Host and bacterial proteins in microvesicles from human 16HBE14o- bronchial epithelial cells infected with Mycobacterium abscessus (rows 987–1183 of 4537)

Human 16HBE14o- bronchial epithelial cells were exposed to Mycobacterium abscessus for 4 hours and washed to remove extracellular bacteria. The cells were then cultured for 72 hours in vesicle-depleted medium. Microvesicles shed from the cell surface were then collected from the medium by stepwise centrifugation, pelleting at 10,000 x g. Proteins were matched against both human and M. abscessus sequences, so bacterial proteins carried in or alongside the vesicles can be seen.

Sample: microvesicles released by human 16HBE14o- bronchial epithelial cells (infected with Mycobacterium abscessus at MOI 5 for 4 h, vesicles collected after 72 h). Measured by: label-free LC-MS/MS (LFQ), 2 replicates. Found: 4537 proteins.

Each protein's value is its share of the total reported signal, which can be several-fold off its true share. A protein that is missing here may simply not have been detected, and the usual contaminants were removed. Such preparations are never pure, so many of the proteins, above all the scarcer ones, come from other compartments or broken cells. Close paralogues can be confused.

| rank | gene | name | organism | share (ppm) | known location |
| --- | --- | --- | --- | --- | --- |
| 987 | MAB_3124 | Probable enoyl-CoA hydratase | Mycobacteroides abscessus | 160 |  |
| 988 | ATP5PB | ATP synthase peripheral stalk subunit b, mitochondrial | Homo sapiens | 160 | mitochondrion |
| 989 | MAB_1435 | Homoserine dehydrogenase | Mycobacteroides abscessus | 160 |  |
| 990 | ACTR2 | Actin-related protein 2 | Homo sapiens | 160 | cytoplasm and cytoskeleton |
| 991 | MAB_2871c | Secreted protein | Mycobacteroides abscessus | 160 |  |
| 992 | MAB_3611c | Sugar-phosphate nucleotidyl transferase | Mycobacteroides abscessus | 160 |  |
| 993 | MAB_4572c | Coenzyme Q-binding protein COQ10 START domain-containing protein | Mycobacteroides abscessus | 160 |  |
| 994 | leuA | 2-isopropylmalate synthase | Mycobacteroides abscessus | 160 |  |
| 995 | MAB_4277 | Luciferase-like monooxygenase superfamily | Mycobacteroides abscessus | 160 |  |
| 996 | ftsE | Cell division ATP-binding protein FtsE | Mycobacteroides abscessus | 160 |  |
| 997 | SLC25A11 | Mitochondrial 2-oxoglutarate/malate carrier protein | Homo sapiens | 160 | mitochondrion |
| 998 | AK2 | Adenylate kinase 2, mitochondrial | Homo sapiens | 160 | mitochondrion |
| 999 | SEC23B | Protein transport protein Sec23B | Homo sapiens | 160 | cytoplasmic vesicle and copii-coated vesicle membrane |
| 1000 | MCM2 | DNA replication licensing factor MCM2 | Homo sapiens | 160 | nucleus and chromosome |
| 1001 | DDX17 | Probable ATP-dependent RNA helicase DDX17 | Homo sapiens | 160 | nucleus and nucleolus |
| 1002 | CYC1 | Cytochrome c1, heme protein, mitochondrial | Homo sapiens | 160 | mitochondrion |
| 1003 | GSR | Glutathione reductase, mitochondrial | Homo sapiens | 160 | mitochondrion and cytoplasm |
| 1004 | HADHB | Trifunctional enzyme subunit beta, mitochondrial | Homo sapiens | 160 | mitochondrion and endoplasmic reticulum |
| 1005 | RBMX/RBMXL1 | RNA-binding motif protein, X chromosome | Homo sapiens | 160 | nucleus |
| 1006 | RALY | RNA-binding protein Raly | Homo sapiens | 150 | nucleus |
| 1007 | TPM1 | Tropomyosin alpha-1 chain | Homo sapiens | 150 | cytoplasm and cytoskeleton |
| 1008 | MAB_4543c | DUF305 domain-containing protein | Mycobacteroides abscessus | 150 |  |
| 1009 | ACADVL | Very long-chain specific acyl-CoA dehydrogenase, mitochondrial | Homo sapiens | 150 | mitochondrion |
| 1010 | NUDC | Nuclear migration protein nudC | Homo sapiens | 150 | cytoplasm and cytoskeleton |
| 1011 | PSMD14 | 26S proteasome non-ATPase regulatory subunit 14 | Homo sapiens | 150 |  |
| 1012 | DPP4 | Dipeptidyl peptidase 4 | Homo sapiens | 150 | secreted and cell membrane |
| 1013 | MAB_3531 | RNA helicase | Mycobacteroides abscessus | 150 |  |
| 1014 | EIF3H | Eukaryotic translation initiation factor 3 subunit H | Homo sapiens | 150 | cytoplasm |
| 1015 | MAB_0412 | DUF4177 domain-containing protein | Mycobacteroides abscessus | 150 |  |
| 1016 | AP3B1 | AP-3 complex subunit beta-1 | Homo sapiens | 150 | cytoplasmic vesicle and clathrin-coated vesicle membrane |
| 1017 | PACSIN2 | Protein kinase C and casein kinase substrate in neurons protein 2 | Homo sapiens | 150 | cytoplasm and cytoskeleton |
| 1018 | MAB_4213c | Probable lipoprotein aminopeptidase LpqL | Mycobacteroides abscessus | 150 |  |
| 1019 | PSMD4 | 26S proteasome non-ATPase regulatory subunit 4 | Homo sapiens | 150 |  |
| 1020 | MAB_3389c | Cytochrome c oxidase subunit 1 | Mycobacteroides abscessus | 150 |  |
| 1021 | MAB_4116c | Membrane protein, MmpL | Mycobacteroides abscessus | 150 |  |
| 1022 | MAB_2394 | Toxin | Mycobacteroides abscessus | 150 |  |
| 1023 | CD44 | CD44 antigen | Homo sapiens | 150 | cell membrane and cell projection |
| 1024 | pgl | 6-phosphogluconolactonase | Mycobacteroides abscessus | 150 |  |
| 1025 | MAB_1887 | Alkyl hydroperoxide reductase E | Mycobacteroides abscessus | 150 |  |
| 1026 | CISD2 | CDGSH iron-sulfur domain-containing protein 2 | Homo sapiens | 150 | endoplasmic reticulum and mitochondrion |
| 1027 | YARS1 | Tyrosine--tRNA ligase, cytoplasmic | Homo sapiens | 150 | cytoplasm and nucleus |
| 1028 | TNPO1 | Transportin-1 | Homo sapiens | 150 | cytoplasm and nucleus |
| 1029 | MAB_3299c | 2-hydroxyhepta-2,4-diene-1,7-dioate isomerase | Mycobacteroides abscessus | 150 |  |
| 1030 | TMEM33 | Transmembrane protein 33 | Homo sapiens | 150 | endoplasmic reticulum and melanosome |
| 1031 | MAB_0244 | Uncharacterized protein | Mycobacteroides abscessus | 150 |  |
| 1032 | A0A1W2PNV4 | Actin-related protein 2/3 complex subunit 1A | Homo sapiens | 150 |  |
| 1033 | ACSL3 | Fatty acid CoA ligase Acsl3 | Homo sapiens | 150 | mitochondrion and peroxisome |
| 1034 | MAB_3999 | Haemophore haem-binding domain-containing protein | Mycobacteroides abscessus | 150 |  |
| 1035 | GPRC5A | Retinoic acid-induced protein 3 | Homo sapiens | 150 | cell membrane and cytoplasmic vesicle membrane |
| 1036 | HMGA1 | High mobility group protein HMG-I/HMG-Y | Homo sapiens | 150 | nucleus and chromosome |
| 1037 | PSMB2 | Proteasome subunit beta type-2 | Homo sapiens | 150 | cytoplasm and nucleus |
| 1038 | STMN1 | Stathmin | Homo sapiens | 150 | cytoplasm and cytoskeleton |
| 1039 | MAB_0148c | PPE family protein | Mycobacteroides abscessus | 150 |  |
| 1040 | secE | Protein translocase subunit SecE | Mycobacteroides abscessus | 150 |  |
| 1041 | MAB_4671c | Probable ABC transporter, ATP-binding protein | Mycobacteroides abscessus | 150 |  |
| 1042 | secD | Protein translocase subunit SecD | Mycobacteroides abscessus | 150 |  |
| 1043 | MCM4 | DNA replication licensing factor MCM4 | Homo sapiens | 150 | nucleus and chromosome |
| 1044 | NT5E | 5'-nucleotidase | Homo sapiens | 150 | cell membrane |
| 1045 | COPG1 | Coatomer subunit gamma-1 | Homo sapiens | 150 | cytoplasm and Golgi |
| 1046 | MACROH2A1 | Core histone macro-H2A.1 | Homo sapiens | 150 | nucleus and chromosome |
| 1047 | MAB_3525c | Probable adenylyltransferase/sulfurtransferase MoeZ | Mycobacteroides abscessus | 150 |  |
| 1048 | SPCS3 | Signal peptidase complex subunit 3 | Homo sapiens | 150 | endoplasmic reticulum |
| 1049 | EIF3B | Eukaryotic translation initiation factor 3 subunit B | Homo sapiens | 150 | cytoplasm and stress granule |
| 1050 | SRSF7 | Serine/arginine-rich splicing factor 7 | Homo sapiens | 150 | nucleus and cytoplasm |
| 1051 | MAB_3510c | Dienelactone hydrolase | Mycobacteroides abscessus | 150 |  |
| 1052 | MAB_4185c | Tuberculin related peptide | Mycobacteroides abscessus | 150 |  |
| 1053 | SMS | Spermine synthase | Homo sapiens | 150 |  |
| 1054 | SARS1 | Serine--tRNA ligase, cytoplasmic | Homo sapiens | 150 | cytoplasm and nucleus |
| 1055 | MAB_4098c | Probable peptide synthetase NRP | Mycobacteroides abscessus | 150 |  |
| 1056 | MAB_3669 | Primosomal protein | Mycobacteroides abscessus | 150 |  |
| 1057 | FLOT1 | Flotillin-1 | Homo sapiens | 150 | cell membrane and endosome |
| 1058 | MAB_2363 | Channel-forming protein | Mycobacteroides abscessus | 150 |  |
| 1059 | MAB_1197 | Cystathionine gamma-synthase | Mycobacteroides abscessus | 150 |  |
| 1060 | MAB_2160c | Lipoprotein LppK | Mycobacteroides abscessus | 150 |  |
| 1061 | PEBP1 | Phosphatidylethanolamine-binding protein 1 | Homo sapiens | 150 | cytoplasm |
| 1062 | MAB_4252c | DUF3151 domain-containing protein | Mycobacteroides abscessus | 150 |  |
| 1063 | XRCC5 | X-ray repair cross-complementing protein 5 | Homo sapiens | 150 | nucleus and nucleolus |
| 1064 | HSPA4 | Heat shock 70 kDa protein 4 | Homo sapiens | 150 | cytoplasm |
| 1065 | FEN1 | Flap endonuclease 1 | Homo sapiens | 150 | nucleus and nucleolus |
| 1066 | TMED2 | Transmembrane emp24 domain-containing protein 2 | Homo sapiens | 150 | cytoplasmic vesicle membrane and cytoplasmic vesicle |
| 1067 | MAB_3404c | Ribonucleoside-diphosphate reductase subunit beta | Mycobacteroides abscessus | 150 |  |
| 1068 | MAB_2762 | OxpP cycle protein OpcA | Mycobacteroides abscessus | 150 |  |
| 1069 | SNRPE | Small nuclear ribonucleoprotein E | Homo sapiens | 150 | cytoplasm and cytosol |
| 1070 | CLIC3 | Chloride intracellular channel protein 3 | Homo sapiens | 150 | nucleus and membrane |
| 1071 | trpS | Tryptophan--tRNA ligase | Mycobacteroides abscessus | 150 |  |
| 1072 | PSAP | Prosaposin | Homo sapiens | 140 | lysosome and secreted |
| 1073 | COX6C | Cytochrome c oxidase subunit 6C | Homo sapiens | 140 | mitochondrion |
| 1074 | SEC22B | Vesicle-trafficking protein SEC22b | Homo sapiens | 140 | endoplasmic reticulum and Golgi |
| 1075 | EIF3C/EIF3CL | Eukaryotic translation initiation factor 3 subunit C | Homo sapiens | 140 | cytoplasm |
| 1076 | ATAD3B | ATPase family AAA domain-containing protein 3B | Homo sapiens | 140 | mitochondrion |
| 1077 | CLDN6 | Claudin-6 | Homo sapiens | 140 | cell junction and tight junction |
| 1078 | UBA6 | Ubiquitin-like modifier-activating enzyme 6 | Homo sapiens | 140 |  |
| 1079 | SPCS2 | Signal peptidase complex subunit 2 | Homo sapiens | 140 | endoplasmic reticulum |
| 1080 | STRN4 | Striatin-4 | Homo sapiens | 140 | cytoplasm |
| 1081 | ATP5PD | ATP synthase peripheral stalk subunit d, mitochondrial | Homo sapiens | 140 | mitochondrion |
| 1082 | RTCB | RNA-splicing ligase RtcB homolog | Homo sapiens | 140 | nucleus and cytoplasm |
| 1083 | RCC1 | Regulator of chromosome condensation | Homo sapiens | 140 | nucleus and chromosome |
| 1084 | SLC16A1 | Monocarboxylate transporter 1 | Homo sapiens | 140 | cell membrane and basolateral cell membrane |
| 1085 | PSMA2 | Proteasome subunit alpha type-2 | Homo sapiens | 140 | cytoplasm and nucleus |
| 1086 | VARS1 | Valine--tRNA ligase | Homo sapiens | 140 |  |
| 1087 | priA | Phosphoribosyl isomerase A | Mycobacteroides abscessus | 140 | cytoplasm |
| 1088 | TMEM109 | Voltage-gated monoatomic cation channel TMEM109 | Homo sapiens | 140 | nucleus and endoplasmic reticulum |
| 1089 | MAB_4950c | Chromosome partitioning protein/ cobyrinic acid a,c-diamide synthase | Mycobacteroides abscessus | 140 |  |
| 1090 | ATP5F1C | ATP synthase F(1) complex subunit gamma, mitochondrial | Homo sapiens | 140 | mitochondrion |
| 1091 | PDLIM1 | PDZ and LIM domain protein 1 | Homo sapiens | 140 | cytoplasm and cytoskeleton |
| 1092 | NUTF2 | Nuclear transport factor 2 | Homo sapiens | 140 | cytoplasm and cytosol |
| 1093 | ATP1B3 | Sodium/potassium-transporting ATPase subunit beta-3 | Homo sapiens | 140 | apical cell membrane and basolateral cell membrane |
| 1094 | TBCB | Tubulin-folding cofactor B | Homo sapiens | 140 | cytoplasm and cytoskeleton |
| 1095 | MAB_4284c | Collagen-like protein | Mycobacteroides abscessus | 140 |  |
| 1096 | ANXA6 | Annexin A6 | Homo sapiens | 140 | cytoplasm and melanosome |
| 1097 | EIF3A | Eukaryotic translation initiation factor 3 subunit A | Homo sapiens | 140 | cytoplasm |
| 1098 | ATP5PO | ATP synthase peripheral stalk subunit OSCP, mitochondrial | Homo sapiens | 140 | mitochondrion |
| 1099 | PSMD6 | 26S proteasome non-ATPase regulatory subunit 6 | Homo sapiens | 140 |  |
| 1100 | BZW1 | eIF5-mimic protein 2 | Homo sapiens | 140 |  |
| 1101 | IDH3A | Isocitrate dehydrogenase [NAD] subunit alpha, mitochondrial | Homo sapiens | 140 | mitochondrion |
| 1102 | NAA10 | N-alpha-acetyltransferase 10 | Homo sapiens | 140 | cytoplasm and nucleus |
| 1103 | PSME3 | Proteasome activator complex subunit 3 | Homo sapiens | 140 | nucleus and cytoplasm |
| 1104 | valS | Valine--tRNA ligase | Mycobacteroides abscessus | 140 |  |
| 1105 | MAB_3498c | UPF0182 protein MAB_3498c | Mycobacteroides abscessus | 140 | cell membrane |
| 1106 | G6PD | Glucose-6-phosphate 1-dehydrogenase | Homo sapiens | 140 | cytoplasm and cytosol |
| 1107 | MAB_0165 | Acyltransferase | Mycobacteroides abscessus | 140 |  |
| 1108 | RAB21 | Ras-related protein Rab-21 | Homo sapiens | 140 | endoplasmic reticulum and Golgi |
| 1109 | MAB_2786 | Secreted protein | Mycobacteroides abscessus | 140 |  |
| 1110 | PSMC3 | 26S proteasome regulatory subunit 6A | Homo sapiens | 140 | cytoplasm and nucleus |
| 1111 | NAP1L4 | Nucleosome assembly protein 1-like 4 | Homo sapiens | 140 | nucleus and cytoplasm |
| 1112 | MAB_0768 | AB hydrolase-1 domain-containing protein | Mycobacteroides abscessus | 140 |  |
| 1113 | PSMC5 | 26S proteasome regulatory subunit 8 | Homo sapiens | 140 | cytoplasm and nucleus |
| 1114 | MAB_3655c | Glycerol-3-phosphate dehydrogenase | Mycobacteroides abscessus | 140 |  |
| 1115 | NARS1 | Asparagine--tRNA ligase, cytoplasmic | Homo sapiens | 140 | cytoplasm |
| 1116 | MAB_2874 | Probable peptidyl-prolyl cis-trans isomerase | Mycobacteroides abscessus | 140 |  |
| 1117 | MAB_4156c | Short chain dehydrogenase/reductase | Mycobacteroides abscessus | 140 |  |
| 1118 | MAB_2262c | Mycobactin import ATP-binding/permease protein IrtA | Mycobacteroides abscessus | 140 |  |
| 1119 | MAB_3488 | Secreted protein | Mycobacteroides abscessus | 140 |  |
| 1120 | nusA | Transcription termination/antitermination protein NusA | Mycobacteroides abscessus | 140 |  |
| 1121 | ALDH7A1 | Alpha-aminoadipic semialdehyde dehydrogenase | Homo sapiens | 140 | cytoplasm and cytosol |
| 1122 | HACD3 | Very-long-chain (3R)-3-hydroxyacyl-CoA dehydratase 3 | Homo sapiens | 140 | endoplasmic reticulum |
| 1123 | MAB_4593c | Mce associated membrane protein | Mycobacteroides abscessus | 140 |  |
| 1124 | MAB_1638 | TetR-family transcriptional regulator | Mycobacteroides abscessus | 140 |  |
| 1125 | DLD | Dihydrolipoyl dehydrogenase, mitochondrial | Homo sapiens | 140 | mitochondrion and nucleus |
| 1126 | G3BP1 | Ras GTPase-activating protein-binding protein 1 | Homo sapiens | 140 | cytoplasm and cytosol |
| 1127 | VAPB | Vesicle-associated membrane protein-associated protein B/C | Homo sapiens | 140 | endoplasmic reticulum |
| 1128 | MAB_0206 | Possible aminotransferase/cysteine desulfurase | Mycobacteroides abscessus | 140 |  |
| 1129 | PGD | 6-phosphogluconate dehydrogenase, decarboxylating | Homo sapiens | 140 | cytoplasm |
| 1130 | TOMM40 | Mitochondrial import receptor subunit TOM40 homolog | Homo sapiens | 140 | mitochondrion |
| 1131 | MAB_0380 | Probable short-chain dehydrogenase/reductase | Mycobacteroides abscessus | 140 |  |
| 1132 | PAFAH1B3 | Platelet-activating factor acetylhydrolase IB subunit alpha1 | Homo sapiens | 140 | cytoplasm |
| 1133 | RNF213 | E3 ubiquitin-protein ligase RNF213 | Homo sapiens | 140 | cytoplasm and cytosol |
| 1134 | MAB_3626c | biotin--[biotin carboxyl-carrier protein] ligase | Mycobacteroides abscessus | 140 |  |
| 1135 | MAB_0126c | Ferritin | Mycobacteroides abscessus | 140 |  |
| 1136 | MAB_0703c | Mycothiol-dependent maleylpyruvate isomerase metal-binding domain-containing protein | Mycobacteroides abscessus | 140 |  |
| 1137 | MAB_3524c | Aminoglycoside phosphotransferase | Mycobacteroides abscessus | 140 |  |
| 1138 | RAP2B/RAP2A | Ras-related protein Rap-2b | Homo sapiens | 140 | recycling endosome membrane |
| 1139 | RAB35 | Ras-related protein Rab-35 | Homo sapiens | 130 | cell membrane and membrane |
| 1140 | UBXN1 | UBX domain-containing protein 1 | Homo sapiens | 130 | cytoplasm |
| 1141 | nadE | NH(3)-dependent NAD(+) synthetase | Mycobacteroides abscessus | 130 |  |
| 1142 | SPTBN1 | Spectrin beta chain, non-erythrocytic 1 | Homo sapiens | 130 | cytoplasm and cytoskeleton |
| 1143 | EFHD2 | EF-hand domain-containing protein D2 | Homo sapiens | 130 | membrane raft |
| 1144 | PSMD13 | 26S proteasome non-ATPase regulatory subunit 13 | Homo sapiens | 130 |  |
| 1145 | SSB | Lupus La protein | Homo sapiens | 130 | nucleus |
| 1146 | SPTAN1 | Spectrin alpha chain, non-erythrocytic 1 | Homo sapiens | 130 | cytoplasm and cytoskeleton |
| 1147 | AIMP1 | Aminoacyl tRNA synthase complex-interacting multifunctional protein 1 | Homo sapiens | 130 | nucleus and cytoplasm |
| 1148 | F3 | Tissue factor | Homo sapiens | 130 | membrane and secreted |
| 1149 | SLC44A2 | Choline transporter-like protein 2 | Homo sapiens | 130 | cell membrane and mitochondrion |
| 1150 | ANP32A | Acidic leucine-rich nuclear phosphoprotein 32 family member A | Homo sapiens | 130 | nucleus and cytoplasm |
| 1151 | MAB_0033c | Serine/threonine-protein kinase PknB | Mycobacteroides abscessus | 130 |  |
| 1152 | MAB_3040c | Probable acyl-CoA dehydrogenase | Mycobacteroides abscessus | 130 |  |
| 1153 | RALA | Ras-related protein Ral-A | Homo sapiens | 130 | cell membrane and cleavage furrow |
| 1154 | TAPBP | Tapasin | Homo sapiens | 130 | endoplasmic reticulum |
| 1155 | SLC1A5 | Neutral amino acid transporter B(0) | Homo sapiens | 130 | cell membrane and melanosome |
| 1156 | trpC | Indole-3-glycerol phosphate synthase | Mycobacteroides abscessus | 130 |  |
| 1157 | IARS1 | Isoleucine--tRNA ligase, cytoplasmic | Homo sapiens | 130 | cytoplasm and cytosol |
| 1158 | MAB_3221c | DUF2469 family protein | Mycobacteroides abscessus | 130 |  |
| 1159 | CKMT1A | Creatine kinase U-type, mitochondrial | Homo sapiens | 130 | mitochondrion |
| 1160 | MAB_0110c | Conserved hypothetical membrane protein | Mycobacteroides abscessus | 130 |  |
| 1161 | CNN3 | Calponin-3 | Homo sapiens | 130 |  |
| 1162 | MAB_4113 | Glucose-1-phosphate thymidylyltransferase | Mycobacteroides abscessus | 130 |  |
| 1163 | SNRPF | Small nuclear ribonucleoprotein F | Homo sapiens | 130 | cytoplasm and cytosol |
| 1164 | SUB1 | Activated RNA polymerase II transcriptional coactivator p15 | Homo sapiens | 130 | nucleus |
| 1165 | HNRNPDL | Heterogeneous nuclear ribonucleoprotein D-like | Homo sapiens | 130 | nucleus and cytoplasm |
| 1166 | MAB_0939 | Probable polyketide synthase | Mycobacteroides abscessus | 130 |  |
| 1167 | PSMB7 | Proteasome subunit beta type-7 | Homo sapiens | 130 | cytoplasm and nucleus |
| 1168 | MAB_0305 | Aminotransferase | Mycobacteroides abscessus | 130 |  |
| 1169 | MAB_4594c | Mce family protein | Mycobacteroides abscessus | 130 |  |
| 1170 | pgi | Glucose-6-phosphate isomerase | Mycobacteroides abscessus | 130 |  |
| 1171 | MAB_0438c | DUF5343 domain-containing protein | Mycobacteroides abscessus | 130 |  |
| 1172 | PPP1CB | Serine/threonine-protein phosphatase PP1-beta catalytic subunit | Homo sapiens | 130 | cytoplasm and nucleus |
| 1173 | ARPC2 | Actin-related protein 2/3 complex subunit 2 | Homo sapiens | 130 | cytoplasm and cytoskeleton |
| 1174 | PHPT1 | 14 kDa phosphohistidine phosphatase | Homo sapiens | 130 | cytoplasm |
| 1175 | ITGB4 | Integrin beta-4 | Homo sapiens | 130 | cell membrane and cell junction |
| 1176 | XPO1 | Exportin-1 | Homo sapiens | 130 | cytoplasm and nucleus |
| 1177 | COPB1 | Coatomer subunit beta | Homo sapiens | 130 | cytoplasm and Golgi |
| 1178 | CTNNA2 | Catenin alpha-2 | Homo sapiens | 130 | cell membrane and cytoplasm |
| 1179 | ANXA11 | Annexin A11 | Homo sapiens | 130 | cytoplasm and melanosome |
| 1180 | SRP68 | Signal recognition particle subunit SRP68 | Homo sapiens | 130 | cytoplasm and nucleus |
| 1181 | UBE2V1 | Ubiquitin-conjugating enzyme E2 variant 1 | Homo sapiens | 130 | nucleus |
| 1182 | CAPRIN1 | Caprin-1 | Homo sapiens | 130 | cytoplasm and cytoplasmic ribonucleoprotein granule |
| 1183 | MAB_3980 | Peptidase | Mycobacteroides abscessus | 130 |  |